Title: Cytochrome P450 4F2 (CYP4F2) in Homo sapiens

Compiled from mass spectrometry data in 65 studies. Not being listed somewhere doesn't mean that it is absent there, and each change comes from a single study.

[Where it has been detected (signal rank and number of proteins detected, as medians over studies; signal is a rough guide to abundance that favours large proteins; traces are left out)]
• primary hepatocytes	rank 310 of 4900 (3 studies, 250 to 1000)
• liver spheroids	rank 350 of 3700 (2 studies, 210 to 490)
• hepatocyte spheroids	rank 380 of 3200 (3 studies, 320 to 1400)
• liver	rank 460 of 4700 (20 studies, middle half 370 to 680)
• hepatocytes	rank 490 of 3500 (7 studies, 180 to 1300)
• jejunal enterocytes	rank 650 of 6200 (1 study)
• jejunal mucosa	rank 660 of 6400 (1 study)
• HepaRG cells	rank 730 of 2200 (3 studies, 700 to 1300)
• kidney	rank 1100 of 3900 (3 studies, 1000 to 1300)
• kidney cortex	rank 1500 of 6200 (1 study)
• A2780 cells	rank 1800 of 7600 (2 studies)
• intestinal epithelial cell monolayers	rank 1900 of 5500 (1 study)
• LS174T cells	rank 2100 of 6000 (1 study)
• kidney tubules	rank 2000 of 5000 (1 study)
• kidney tubulointerstitium	rank 2400 of 6800 (1 study)
• metastatic pancreatic ductal adenocarcinoma tumor	rank 2500 of 7000 (1 study)
• transplanted colon organoids	rank 2700 of 6700 (1 study)
• urothelial tumor cells	rank 2000 of 3700 (1 study)
• HepG2 cells	rank 3000 of 7200 (7 studies, 940 to 5000)
• urothelial tumoroids	rank 2200 of 3800 (1 study)
• bile duct	rank 2500 of 4600 (1 study)
• liver metastasis	rank 3100 of 7000 (1 study)
• jejunal enteroids	rank 3100 of 6700 (1 study)
• colon organoids	rank 4000 of 7500 (1 study)
• SW1463 cells	rank 4700 of 8600 (1 study)
• SK-MEL-2 cells	rank 4300 of 6600 (1 study)
• colorectal tumor	rank 5300 of 10000 (1 study)
• colon goblet cells	rank 4600 of 6800 (1 study)
• MIA PaCa-2 cells	rank 5300 of 8600 (1 study)
• Huh7 cells	rank 5700 of 9100 (2 studies, 4800 to 6500)
• head and neck squamous cell carcinoma tumor	rank 5900 of 9200 (1 study)
• LS180 cells	rank 6900 of 11000 (1 study)

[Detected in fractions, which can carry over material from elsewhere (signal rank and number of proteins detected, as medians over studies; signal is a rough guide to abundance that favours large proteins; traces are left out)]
• liver, RIPA-soluble fraction	rank 390 of 2200 (1 study)
• liver, microsomes	rank 690 of 3800 (1 study)
• liver, low-speed pellet	rank 830 of 3600 (1 study)

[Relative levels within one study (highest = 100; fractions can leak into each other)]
• hepatocytes 100, Kupffer cells 12
• fractions of neural stem cells: nucleus 100, whole 40, cytosol 35

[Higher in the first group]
• differentiated cells vs stem cells — differentiated epithelial cells of human colon organoids grown in vitro vs stem cells of human colon organoids grown in vitro — 1.8× (n=3)
• basal-out suspension culture vs Matrigel culture, both in differentiation medium for 6 days — human jejunal enteroids derived from adult stem cells — 8.4× (n=4)
• apical-out suspension culture vs Matrigel culture, both in differentiation medium for 6 days — human jejunal enteroids derived from adult stem cells — 5.7× (n=4)
• hepatocellular carcinoma vs intrahepatic cholangiocarcinoma on normal liver — fresh-frozen tumour tissue from patients with liver or bile duct cancers — 32× (n=6)

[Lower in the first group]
• 22Rv1 prostate cancer cells vs benign RWPE-1 cells, both in MEM — human 22Rv1 prostate cancer cells vs human RWPE-1 benign prostate epithelial cells — 2.5× (n=3)
• middle-dose deoxynivalenol vs DMSO vehicle — differentiated human HepaRG hepatocyte-like cells — 1.8× (n=4)
• high-dose deoxynivalenol vs DMSO vehicle — differentiated human HepaRG hepatocyte-like cells — 2.7× (n=4)
• Crohn's disease vs healthy control — intestinal biopsies (ileum or colon) from newly diagnosed, treatment-naive patients and healthy controls — 2.2× (n=67)
• hepatocellular carcinoma tumor vs adjacent non-tumor tissue — liver tissue from patients with hepatocellular carcinoma — 4.4× (n=124)
• hepatocellular carcinoma tumor vs matched adjacent non-tumor tissue — liver tissue of hepatocellular carcinoma patients — 5.5× (n=8)
• lymphocyte-rich hepatocellular carcinoma vs adjacent normal tissue — formalin-fixed paraffin-embedded liver tissue from patients with hepatocellular carcinoma — 3.2× (n=13)
• hepatocellular carcinoma tumor vs adjacent non-tumorous liver — immune cell-depleted cell pellets (tumor, hepatocyte and stromal cells) from liver tissue of patients with hepatocellular carcinoma — 3.5× (n=29)
• severe alcohol-related hepatitis vs healthy liver — RIPA-soluble protein fraction of human liver tissue — 4.3× (n=11)
• severe alcohol-related hepatitis vs alcohol-related cirrhosis — RIPA-soluble protein fraction of human liver tissue — 2.2× (n=12)
• severe alcohol-related hepatitis vs healthy liver — RIPA-insoluble protein fraction of human liver tissue — 3.3× (n=11)
• severe alcohol-related hepatitis vs alcohol-related cirrhosis — RIPA-insoluble protein fraction of human liver tissue — 2.7× (n=11)
• PC3 prostate cancer cells vs benign RWPE-1 cells, both in MEM — human PC3 prostate cancer cells vs human RWPE-1 benign prostate epithelial cells — 2.3× (n=3)
• temozolomide for 6 days vs untreated — human U251 glioblastoma cells under continuous temozolomide treatment — 2.7× (n=5)
• temozolomide for 10 days vs untreated — human U251 glioblastoma cells under continuous temozolomide treatment — 1.6× (n=5)

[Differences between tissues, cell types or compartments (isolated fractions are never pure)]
• hepatic stellate cells vs hepatocytes — Homo sapiens — quantified only in Hepatocytes (n=3)
• liver sinusoidal endothelial cells vs hepatocytes — Homo sapiens — quantified only in Hepatocytes (n=3)
• nucleus vs whole cell input — human neural stem cells — 2.4× higher (n=4)
• nucleus vs cytosol — human neural stem cells — 2.8× higher (n=4)